Title: Os03g0200800 protein (LOC_Os03g10370), Oryza sativa

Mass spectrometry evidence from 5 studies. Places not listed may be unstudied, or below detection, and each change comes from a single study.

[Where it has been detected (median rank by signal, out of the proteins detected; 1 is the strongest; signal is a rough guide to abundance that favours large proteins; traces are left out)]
• seedling	no. 1200 of 4200 (1 study)
• shoot (Oryza sativa with Rhizoctonia solani)	no. 1900 of 4300 (1 study)
• shoot	no. 2100 of 4300 (1 study)
• leaf	no. 3000 of 6200 (3 studies, 1100 to 3700)

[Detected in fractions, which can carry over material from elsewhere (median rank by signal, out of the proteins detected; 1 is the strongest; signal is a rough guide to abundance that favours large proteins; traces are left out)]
• shoot, extracellular vesicles (Oryza sativa with Rhizoctonia solani)	no. 850 of 3300 (1 study)
• shoot, extracellular vesicles	no. 1100 of 3900 (1 study)